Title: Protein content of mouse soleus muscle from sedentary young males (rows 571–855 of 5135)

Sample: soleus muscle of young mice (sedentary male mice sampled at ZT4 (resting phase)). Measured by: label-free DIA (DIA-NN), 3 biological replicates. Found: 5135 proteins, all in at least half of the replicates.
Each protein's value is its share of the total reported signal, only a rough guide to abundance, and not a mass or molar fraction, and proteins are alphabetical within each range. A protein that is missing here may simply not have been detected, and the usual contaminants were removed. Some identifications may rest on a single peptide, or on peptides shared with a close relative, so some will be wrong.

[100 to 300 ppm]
gene	protein_id
Adk	P55264
Aifm1	Q9Z0X1
Bag3	Q9JLV1
Bcat2	O35855
Cavin4	A2AMM0
Dbt	P53395
Ephx2	Q3UQ71
Fxyd1	Q9Z239
Glrx3	Q9CQM9
Gnas	Q6R0H7
Mapk12	O08911
Mtx2	O88441
Nampt	Q99KQ4
Nedd4	P46935
Nedd8	P29595
Nt5c3a	Q9D020
Pdk2	Q9JK42
Pmpcb	Q9CXT8
Rhob	P62746
Rps15a	P62245
Snd1	Q78PY7
Tubb4b	P68372
Unc45b	Q8CGY6
Vamp3	P63024

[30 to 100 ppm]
gene	accession
Ablim1	E9QK41
Acad12	D3Z7X0
Acox1	Q9R0H0
Actn4	P57780
Adh1	P00329
Ahcy	P50247
Akr7a2	Q8CG76
Ank2	Q8C8R3
Anxa3	O35639
Anxa4	P97429
Anxa7	Q07076
Ap2m1	P84091
Api5	O35841
Apoa4	P06728
Apool	Q78IK4
Arf2	Q8BSL7
Arf5	P84084
Asrgl1	Q8C0M9
Atl2	Q6PA06
Atp1a1	Q8VDN2
Auh	Q9JLZ3
Bckdhb	Q6P3A8
Bcl2l13	P59017
Bphl	Q8R164
Bsg	P18572
Bzw2	Q2L4X1
C1qbp	Q8R5L1
Cacna1s	A0A8I4RSM0
Cacna2d1	O08532
Cacnb1	A2A542
Calr	P14211
Cand2	Q6ZQ73
Canx	P35564
Capg	Q3UJ44
Capn2	O08529
Carnmt1	Q80UY1
Cat	P24270
Cavin2	Q63918
Cct4	P80315
Cdc42	P60766
Cdc42bpb	Q7TT50
Ces1d	Q8VCT4
Cfl1	P18760
Ckap4	Q8BMK4
Cltc	Q68FD5
Clu	Q06890
Cluh	A0A0R4J140
Clybl	Q8R4N0
Cmbl	Q8R1G2
Col15a1	O35206
Copa	Q8CIE6
Coq3	Q8BMS4
Coq6	Q8R1S0
Coq7	P97478
Coro6	Q920M5
Crk	Q64010
Cyb5r1	Q9DB73
Dars1	Q8BK18
Ddx39b	Q9Z1N5
Dhrs7c	Q8CHS7
Dmac1	Q9CQ00
Dnajb4	Q9D832
Dnm1l	Q8K1M6
Dpysl2	O08553
Dstn	Q9R0P5
Dusp3	Q9D7X3
Eci2	Q9WUR2
Eef1b	O70251
Ehd1	Q9WVK4
Eif3c	Q8R1B4
Eif3f	Q9DCH4
Eif4a2	P10630
Elob	P62869
Ephx1	Q9D379
Eprs1	Q8CGC7
Fam162a	Q9D6U8
Fgg	Q8VCM7
Fis1	Q9CQ92
Fitm1	Q91V79
Flna	Q8BTM8
Gart	Q64737
Gc	P21614
Glrx5	Q80Y14
Gm20547	B8JJN0
Gnb1	P62874
Gpt	Q8QZR5
Gpx3	P46412
Gpx4	S4R1E5
Grhpr	Q91Z53
Grpel1	Q99LP6
Gsn	P13020
Gstk1	Q9DCM2
H2bc22	Q8C622
Hmgn2	P09602
Hnrnpa2b1	O88569
Hnrnpd	Q60668
Hnrnpk	B2M1R6
Hsd17b4	P51660
Hsd17b8	P50171
Hsdl2	Q2TPA8
Hspa12b	Q9CZJ2
Idh1	O88844
Isca2	Q9DCB8
Itga6	Q8CC06
Itgb1	P09055
Jph1	Q9ET80
Jph2	Q9ET78
Jsrp1	Q3MI48
Klhl34	A2AI76
Kng1	O08677
Kpna3	O35344
Lap3	Q9CPY7
Lmod2	Q3UHZ5
Lonp1	Q8CGK3
Macroh2a1	Q9QZQ8
Map4	P27546
Mavs	Q8VCF0
Mbnl2	D0EX61
Mcee	Q9D1I5
Mcu	Q3UMR5
Me3	Q8BMF3
Memo1	Q91VH6
Mfap4	Q9D1H9
Mfap5	Q9QZJ6
Mfn1	Q811U4
Mgst1	Q91VS7
Micos13	Q8R404
Mlip	Q5FW52
Mmut	P16332
Mtfp1	Q9CRB8
Mvp	E9Q3X0
Myh11	A0A338P6K2
Myh6	Q02566
Mypn	Q5DTJ9
Naa15	G3X8Y3
Naa25	Q8BWZ3
Naxe	Q8K4Z3
Nceh1	Q8BLF1
Ndufa1	O35683
Nol3	Q9D1X0
Nsfl1c	Q9CZ44
Oat	P29758
Ogt	Q8CGY8
Ola1	Q9CZ30
Otub1	Q7TQI3
Oxsr1	Q6P9R2
Pacsin3	Q99JB8
Padi2	Q08642
Paics	Q9DCL9
Pcbp1	P60335
Pcbp2	Q61990
Pcca	Q91ZA3
Pccb	Q99MN9
Pcmt1	P23506
Pdia3	P27773
Pdlim7	Q3TJD7
Pdp1	Q3UV70
Pecam1	Q08481
Pgls	Q9CQ60
Pgm5	Q8BZF8
Phpt1	Q9DAK9
Plin3	Q9DBG5
Plin4	A0A571BEC9
Plpbp	Q9Z2Y8
Pls3	Q3UJG9
Pnp	P23492
Postn	Q62009
Ppa1	Q9D819
Ppa2	Q91VM9
Ppp1r12b	A6H644
Ppp2r2a	Q6P1F6
Ppp2r3a	G3X9E8
Prmt5	A0A0R4J049
Prune1	Q8BIW1
Psap	E9PZ00
Psmc6	P62334
Psmd11	Q8BG32
Psmd12	Q9D8W5
Psmd2	Q8VDM4
Psmd3	P14685
Pyurf	Q9D1C3
Q9CWS5	Q9CWS5
Qdpr	Q8BVI4
Rab11b	P46638
Rab18	P35293
Rab1b	Q9D1G1
Rab5a	Q9CQD1
Rac1	P63001
Ranbp1	P34022
Rap1b	Q99JI6
Rbbp4	Q60972
Reep5	G3X8R0
Rhoa	Q9QUI0
Rmdn1	Q9DCV4
Romo1	P60603
Rpl10a	A0A3B2WBL1
Rpl13	P47963
Rpl14	Q9CR57
Rpl15	Q9CZM2
Rpl22	P67984
Rpl23	P62830
Rpl23a	P62751
Rpl27a	P14115
Rpl30	P62889
Rpl31	P62900
Rpl5	P47962
Rpl7	P14148
Rps11	P62281
Rps18	P62270
Rps19	Q9CZX8
Rps2	Q3TL20
Rps23	P62267
Rps26	P62855
Rps3a	P97351
Rps5	P97461
Rps8	P62242
Rps9	Q6ZWN5
Ruvbl2	Q9WTM5
Scp2	P32020
Scrn3	Q3TMH2
Senp6	H3BLA9
Septin2	P42208
Septin9	Q80UG5
Serpinc1	P32261
Sgca	P82350
Sh3bgr	Q9WUZ7
Sh3glb2	Q8R3V5
Shmt2	Q9CZN7
Slc2a4	P14142
Spta1	P08032
Sptb	Q3UGY4
Stim1	P70302
Stip1	Q60864
Sun2	Q8BJS4
Syncrip	A0A0R4J259
Synm	Q70IV5
Sypl2	O89104
Tagln	P37804
Tagln2	Q9WVA4
Taldo1	Q93092
Thnsl2	Q80W22
Timm44	O35857
Tln1	P26039
Tm6sf1	P58749
Tmed10	Q9D1D4
Tmem11	Q8BK08
Tmsb4x	P20065
Ttc38	A3KMP2
Twf2	Q9Z0P5
Txnrd1	Q9JMH6
Ube2v2	Q9D2M8
Uchl3	Q9JKB1
Ucp3	P56501
Uggt1	Q6P5E4
Uqcr11	Q9CPX8
Usp5	P56399
Vapa	Q9WV55
Vps25	Q9CQ80
Wars1	Q3U6U7
Wfs1	P56695
Xirp1	A0A571BDS0